== ELK1, ETS domain-containing protein Elk-1, Homo sapiens ==

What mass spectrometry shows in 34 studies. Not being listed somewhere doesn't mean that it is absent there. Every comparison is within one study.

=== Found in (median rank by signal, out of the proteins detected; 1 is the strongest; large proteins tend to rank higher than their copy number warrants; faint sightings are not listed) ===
K029A cells: #3000 of 6300 (1 study)
DAOY cells: #4400 of 7000 (1 study)
Mast97 cells: #5000 of 8700 (1 study)
KCNR cells: #5000 of 8700 (1 study)
HEK293 cells: #5000 of 8700 (3 studies, 3400 to 5700)
MAST109 cells: #5300 of 8700 (1 study)
K562 cells: #5200 of 8100 (3 studies, 3800 to 5800)
A2780 cells: #5000 of 7300 (1 study)
BT-549 cells: #4900 of 7000 (1 study)
HEK293T cells: #5300 of 8200 (2 studies, 3800 to 6800)
Flp-In T-REx 293 cells: #5800 of 8300 (1 study)
prostate cancer cells: #6300 of 9600 (1 study)
lymphoma cell lines: #6400 of 9100 (1 study)

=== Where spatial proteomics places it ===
nucleus: NCI-H1568 cells, NCI-H1975 cells, NCI-H2009 cells, HEK293 cells

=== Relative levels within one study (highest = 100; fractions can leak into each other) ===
MDA-MB-157 cells 100, SUM149PT cells 92, T47D cells 77, MCF7 cells 59, down to HCC1143 cells 44

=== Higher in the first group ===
chronic BRAF-inhibitor resistant vs parental, both DMSO-treated [human K029A melanoma cells]: 1.4x (n=3)
JNJ-64619178 plus indisulam (96 h) vs DMSO [human PSN1 pancreatic cancer cells]: 1.5x (n=8)

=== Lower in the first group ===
adrenocortical tumour vs normal adrenal tissue [adrenal gland tissue from children]: 1.7x (n=32)
gefitinib-resistant HCC827/GR vs parental HCC827 [human HCC827 lung adenocarcinoma cells]: quantified only in HCC827 parental (n=3)
day 3 of neuronal differentiation vs undifferentiated iPSCs [human KOLF2.1J iPSCs differentiated into neurons in culture]: 1.6x (n=5)
day 21 of neuronal differentiation vs undifferentiated iPSCs [human KOLF2.1J iPSCs differentiated into neurons in culture]: quantified only in day 0 (n=5)
transformed M1B26 cells vs MCF10A cells [FACS-sorted green-labelled human M1B26 cells (transformed MCF10A derivative) vs FACS-sorted red-labelled human MCF10A breast epithelial cells]: quantified only in MCF10A alone (n=5)
palbociclib (7 days) vs DMSO, in serum-containing medium [human MDA-MB-231 breast cancer cells]: 1.5x (n=2)
palbociclib (7 days) vs DMSO, serum-free medium for the last 24 h [human MDA-MB-231 breast cancer cells]: 1.5x (n=3)
E14 (1 µM, 18 h) vs DMSO [human MM.1S multiple myeloma cells]: 1.5x (n=4)
RMC-7977 (168 h) vs DMSO [human PANC-1 pancreatic cancer cells]: 1.7x (n=3)
differentiated vs undifferentiated, wild type [human SH-SY5Y neuroblastoma cells]: quantified only in Undiff WT (n=3)

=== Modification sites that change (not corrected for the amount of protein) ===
S196 phosphorylation (P19419): HBSS starvation (1 h) vs fed DMEM [human A549 cells]: 2.6x higher (n=6)
S196 phosphorylation (P19419): rapamycin (1 h) vs untreated in DMEM [human A549 cells]: 2.3x higher (n=6)
S304 phosphorylation (P19419): 10% serum (10 min) vs untreated [human DLD-1 cells]: 1.5x lower (n=4)
S324 phosphorylation (P19419): Salmonella infection (30 min) vs uninfected [human HCT116 cells]: 1.6x higher (n=3)
S324 phosphorylation (P19419): Salmonella infection for 2 h vs 30 min [human HCT116 cells]: 1.7x lower (n=3)
S324 phosphorylation (P19419): copanlisib (24 h) vs vehicle control (24 h) [human pancreatic ductal adenocarcinoma cells]: 1.9x higher (n=3)
S324 phosphorylation (P19419): SCF (8 min) vs untreated [human skin-derived mast cells cultured from skin]: quantified only in SCF 8 min (n=3)
S324 phosphorylation (P19419): SCF (30 min) vs untreated [human skin-derived mast cells cultured from skin]: quantified only in SCF 30 min (n=3)
S324 phosphorylation (P19419): SCF (8 min) vs untreated [human skin-derived mast cells cultured from foreskin tissue]: quantified only in SCF 8 min (n=3)
S324 phosphorylation (P19419): SCF (30 min) vs untreated [human skin-derived mast cells cultured from foreskin tissue]: quantified only in SCF 30 min (n=3)
S324 phosphorylation (P19419): trametinib (1 µM, 2 h) vs DMSO [human WM239a melanoma cells stably expressing BRAF V600E]: 2.5x lower (n=4)
S422 phosphorylation (P19419): 10% serum (10 min) vs untreated [human BT-474 cells]: 2.7x higher (n=4)
S422 phosphorylation (P19419): 10% serum (10 min) vs untreated [human DLD-1 cells]: 3.7x higher (n=4)
S422 phosphorylation (P19419): 10% serum (10 min) vs untreated [human HaCaT cells]: 8.3x higher (n=4)
S422 phosphorylation (P19419): trametinib (1 µM, 2 h) vs DMSO [human WM239a melanoma cells stably expressing BRAF V600E]: 7.9x lower (n=4)
T417 phosphorylation (P19419): 10% serum (10 min) vs untreated [human BT-474 cells]: 120x higher (n=4)
T417 phosphorylation (P19419): 10% serum (10 min) vs untreated [human cardiac myocytes (HCM) in culture]: 4.2x higher (n=4)
T417 phosphorylation (P19419): 10% serum (10 min) vs untreated [human DLD-1 cells]: 62x higher (n=4)
T417 phosphorylation (P19419): 10% serum (10 min) vs untreated [human HaCaT cells]: 15x higher (n=4)
T417 phosphorylation (P19419): 10% serum (10 min) vs untreated [human MIA PaCa-2 cells]: 3.8x higher (n=4)
T417 phosphorylation (P19419): 10% serum (10 min) vs untreated [human ML-1 cells]: 16x higher (n=4)